Title: HEM1 (Note:Similar to HEM1 5-aminolevulinate synthase, mitochondrial (Yarrowia lipolytica (strain CLIB 122 / E 150))), Yarrowia lipolytica [YALI_ATCC20460_C002370.1]

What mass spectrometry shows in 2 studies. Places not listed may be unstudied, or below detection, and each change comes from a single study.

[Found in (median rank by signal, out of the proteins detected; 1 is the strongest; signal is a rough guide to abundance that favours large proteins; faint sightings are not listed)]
cultured cells | #1600 of 4300 (2 studies, 1500 to 1800)

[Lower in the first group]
29 h vs 8 h [Yarrowia lipolytica W29 cells in a time-course culture]: 2.2x (n=2)
50 h vs 8 h [Yarrowia lipolytica W29 cells in a time-course culture]: 2.3x (n=3)